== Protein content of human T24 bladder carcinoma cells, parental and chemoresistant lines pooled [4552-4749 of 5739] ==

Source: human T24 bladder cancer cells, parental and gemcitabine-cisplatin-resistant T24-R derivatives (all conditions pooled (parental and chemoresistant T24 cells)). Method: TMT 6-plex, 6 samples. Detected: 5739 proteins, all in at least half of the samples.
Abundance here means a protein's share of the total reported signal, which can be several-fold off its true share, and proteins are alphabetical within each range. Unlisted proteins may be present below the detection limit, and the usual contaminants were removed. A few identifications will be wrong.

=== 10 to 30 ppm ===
id,protein
A0A140VJQ7,Testicular tissue protein Li 133
A0A140VKE3,Glutathione transferase
A0A384MDT9,Epididymis secretory sperm binding protein
A8K0B9,rRNA adenine N(6)-methyltransferase
A8K5M7,"cDNA FLJ76303, highly similar to Homo sapiens armadillo repeat containing, X-linked 2 (ARMCX2), mRNA"
A8K5N3,Palmitoyltransferase
A8KAJ7,Polypeptide N-acetylgalactosaminyltransferase
ACTR1B,Beta-centractin
AGPAT5,AGPAT5 protein
AHCYL2,Adenosylhomocysteinase 3
AKT1S1,"AKT1 substrate 1 (Proline-rich), isoform CRA_a"
AKT3,Non-specific serine/threonine protein kinase
AP5S1,AP-5 complex subunit sigma-1
ARID2,AT-rich interactive domain-containing protein 2
ATG101,Autophagy-related protein 101
AUH,"Methylglutaconyl-CoA hydratase, mitochondrial"
B2R9D9,Protein KTI12 homolog
B2R9H9,Frizzled-6
B2RDX7,"cDNA, FLJ96814, highly similar to Homo sapiens CCR4-NOT transcription complex, subunit 2 (CNOT2),mRNA"
B3KWE3,Bax inhibitor 1
B4DET6,"cDNA FLJ59314, highly similar to UV radiation resistance-associated gene protein"
B4DLB8,"Beta-1,4-galactosyltransferase"
B4DSD4,cDNA FLJ58856
B4DYZ9,"cDNA FLJ53462, highly similar to Transcription intermediary factor 1-alpha"
B4DZA5,Anoctamin
B4DZC9,Non-specific serine/threonine protein kinase
B4E1T1,"cDNA FLJ54081, highly similar to Keratin, type II cytoskeletal 5"
B4E228,cDNA FLJ53294
B7Z2P6,Peroxisomal biogenesis factor 19
B7Z310,"cDNA FLJ51965, highly similar to Ras and Rab interactor 1"
B7Z8T0,"cDNA FLJ56198, highly similar to Serine/threonine-protein kinase PCTAIRE-1"
BCORL1,BCL-6 corepressor-like protein 1
BET1,BET1 homolog
BLOC1S5,Biogenesis of lysosome-related organelles complex 1 subunit 5
BPHL,Serine hydrolase BPHL
BRIP1,Fanconi anemia group J protein
BTRC,Beta-transducin repeat containing isoform 4
BUB1,Mitotic checkpoint serine/threonine-protein kinase BUB1
C19orf25,UPF0449 protein C19orf25
C1orf50,Uncharacterized protein C1orf50
CDK5RAP2,CDK5 regulatory subunit-associated protein 2
CENPC,Centromere protein C
CENPX,Centromere protein X
CEP78,Centrosomal protein of 78 kDa
CHEK2,Serine/threonine-protein kinase Chk2
CLIC5,Chloride intracellular channel protein 5
CLPTM1L,Lipid scramblase CLPTM1L
COG3,Conserved oligomeric Golgi complex subunit 3
COX17,Cytochrome c oxidase copper chaperone
COX2,Cytochrome c oxidase subunit 2
COX6C,Cytochrome c oxidase subunit 6C
CRLF3,Cytokine receptor-like factor 3
CRTC2,CREB-regulated transcription coactivator 2
CSRP2,Cysteine and glycine-rich protein 2
CTSL1,Cathepsin L1
CYBA,Cytochrome b-245 light chain
DCC1,Sister chromatid cohesion protein DCC1
DDA1,DET1- and DDB1-associated protein 1
DDX19B,ATP-dependent RNA helicase DDX19B
DGCR8,Microprocessor complex subunit DGCR8
dJ402G11.5,Selenoprotein O
DKFZp434B079,Serine/threonine-protein kinase Nek3
DNAJB14,DnaJ homolog subfamily B member 14
DNAJB2,DnaJ homolog subfamily B member 2
DROSHA,Ribonuclease 3
DYNLL2,"Dynein light chain 2, cytoplasmic"
DYNLT3,Dynein light chain Tctex-type 3
DYRK1A,Dual-specificity kinase
E2F4,Transcription factor E2F4
EDARADD,Phosphopyruvate hydratase
EIF4G1,Eukaryotic translation initiation factor 4 gamma 1
ELOVL1,Elongation of very long chain fatty acids protein
EP300,Histone acetyltransferase p300
EPHX4,Epoxide hydrolase 4
ESS2,Splicing factor ESS-2 homolog
F3,Tissue factor
F4ZW66,NF110b
FHIP1B,FHF complex subunit HOOK-interacting protein 1B
FHL3,FHL3 protein
FITM2,Acyl-coenzyme A diphosphatase FITM2
FRMD4A,FERM domain-containing protein 4A
FRMD6,FERM domain-containing protein 6
FTSJ1,Putative tRNA (cytidine(32)/guanosine(34)-2'-O)-methyltransferase
GANAB,Neutral alpha-glucosidase AB
GDAP1,Ganglioside-induced differentiation-associated protein 1
GEMIN6,Gem-associated protein 6
GLE1,mRNA export factor GLE1
GNG5,Guanine nucleotide-binding protein G(I)/G(S)/G(O) subunit gamma-5
GNPAT,Dihydroxyacetone phosphate acyltransferase
GRB10,Growth factor receptor-bound protein 10
H3-3A,Histone H3.3
HAUS1,HAUS augmin-like complex subunit 1
HCFC1,Host cell factor 1
hCG_2039447,"HCG2039447, isoform CRA_d"
HDAC7,Histone deacetylase 7
HEMK2,Methyltransferase HEMK2
HINT3,Adenosine 5'-monophosphoramidase HINT3
IRAK1,Interleukin-1 receptor-associated kinase 1
IRF2BPL,Probable E3 ubiquitin-protein ligase IRF2BPL
ISG20L2,Interferon-stimulated 20 kDa exonuclease-like 2
ITGB5,Integrin beta-5
JUN,Transcription factor Jun
KCMF1,E3 ubiquitin-protein ligase KCMF1
KGD4,Alpha-ketoglutarate dehydrogenase component 4
LAMTOR3,Ragulator complex protein LAMTOR3
LIX1L,LIX1-like protein
LRP1,Prolow-density lipoprotein receptor-related protein 1
LYSMD2,LysM and putative peptidoglycan-binding domain-containing protein 2
MAD2L2,Mitotic spindle assembly checkpoint protein MAD2B
MAPKAP1,Target of rapamycin complex 2 subunit MAPKAP1
MCM3AP,Germinal-center associated nuclear protein
MCUB,"Calcium uniporter regulatory subunit MCUb, mitochondrial"
MED21,Mediator of RNA polymerase II transcription subunit 21
MFSD10,Major facilitator superfamily domain-containing protein 10
MINDY3,Ubiquitin carboxyl-terminal hydrolase MINDY-3
MIS18A,Protein Mis18-alpha
MPP2,MAGUK p55 subfamily member 2
MRPL14,Large ribosomal subunit protein uL14m
MRPL35,Large ribosomal subunit protein bL35m
MRPL40,Large ribosomal subunit protein mL40
MRPS16,Small ribosomal subunit protein bS16m
MZT2A,Mitotic-spindle organizing protein 2A
NARS2,Asparaginyl-tRNA synthetase
NEURL4,Neuralized-like protein 4
NFATC2IP,NFATC2-interacting protein
NFKBIB,NF-kappa-B inhibitor beta
NFYC,Nuclear transcription factor Y subunit gamma
NOMO2,BOS complex subunit NOMO2
NTAN1,Protein N-terminal asparagine amidohydrolase
OXSM,"3-oxoacyl-[acyl-carrier-protein] synthase, mitochondrial"
PDXP,"Pyridoxal (Pyridoxine, vitamin B6) phosphatase, isoform CRA_a"
PIGG,GPI ethanolamine phosphate transferase 2
PIP4P1,"Type 1 phosphatidylinositol 4,5-bisphosphate 4-phosphatase"
PLA2G15,Lysosomal phospholipase A and acyltransferase
PLD2,Phospholipase D2
PLEKHG3,Pleckstrin homology domain-containing family G member 3
PLEKHM2,Pleckstrin homology domain-containing family M member 2
PLSCR3,Phospholipid scramblase
PNKP,Bifunctional polynucleotide phosphatase/kinase
POU2F1,POU domain protein
PPHLN1,Periphilin-1
PPIL2,RING-type E3 ubiquitin transferase
PPP1R14B,Protein phosphatase 1 regulatory subunit 14B
PPTC7,Protein phosphatase PTC7 homolog
PREB,Prolactin regulatory element-binding protein
PSMC3IP,Homologous-pairing protein 2 homolog
PSRC1,"Proline/serine-rich coiled-coil 1, isoform CRA_c"
PTPMT1,Phosphatidylglycerophosphatase and protein-tyrosine phosphatase 1
Q7Z4W7,Ras-related protein Rab
Q7Z4Z4,Mitotic specific cyclin B2
RAF1,Non-specific serine/threonine protein kinase
RBL1,Retinoblastoma-like protein 1
REV3L,DNA polymerase zeta catalytic subunit
RIPK2,Receptor-interacting serine-threonine kinase 2 isoform 1
RNF31,RBR-type E3 ubiquitin transferase
RPL36A,60S ribosomal protein L36a
SCAMP2,Secretory carrier-associated membrane protein 2
SEC14L2,"SEC14-like 2 (S. cerevisiae), isoform CRA_c"
SEC22A,Vesicle-trafficking protein SEC22a
SERBP1,SERPINE1 mRNA-binding protein 1
SH3RF1,E3 ubiquitin-protein ligase SH3RF1
SLC17A5,"Solute carrier family 17 (Anion/sugar transporter), member 5, isoform CRA_a"
SMAD2,Mothers against decapentaplegic homolog 2
SMAP2,Stromal membrane-associated protein 2
SNX30,Sorting nexin-30
SYNE3,Nesprin-3
TAF4,Transcription initiation factor TFIID subunit 4
TAF5,Transcription initiation factor TFIID subunit 5
TANK,TANK protein
TCF25,Ribosome quality control complex subunit TCF25
TDRD3,Tudor domain-containing protein 3
TFE3,"Transcription factor binding to IGHM enhancer 3, isoform CRA_a"
TIMM10,Mitochondrial import inner membrane translocase subunit Tim10
TMOD1,Tropomodulin-1
TMOD2,Tropomodulin-2
TNKS2,Poly [ADP-ribose] polymerase tankyrase-2
TPM2,Tropomyosin beta chain
TRAPPC1,Trafficking protein particle complex subunit 1
TRAPPC9,Trafficking protein particle complex subunit 9
TRIAP1,TP53-regulated inhibitor of apoptosis 1
TRMT13,tRNA:m(4)X modification enzyme TRM13 homolog
TTC39C,Tetratricopeptide repeat protein 39C
TUSC1,Tumor suppressor candidate gene 1 protein
TUT1,Speckle targeted PIP5K1A-regulated poly(A) polymerase
UBAP1,Ubiquitin-associated protein 1
UBASH3B,Ubiquitin-associated and SH3 domain-containing protein B
UHRF2,E3 ubiquitin-protein ligase UHRF2
USP40,Ubiquitin carboxyl-terminal hydrolase 40
VEZF1,Vascular endothelial zinc finger 1
VPS8,Vacuolar protein sorting-associated protein 8 homolog
VTI1A,Vesicle transport through interaction with t-SNAREs homolog 1A
WDR47,WD repeat-containing protein 47
WDR76,WD repeat-containing protein 76
YIF1A,Protein YIF1
ZA20D2,"Zinc finger, A20 domain containing 2, isoform CRA_a"
ZBTB11,Zinc finger and BTB domain-containing protein 11
ZFTRAF1,Zinc finger TRAF-type-containing protein 1
ZNF512B,Zinc finger protein 512B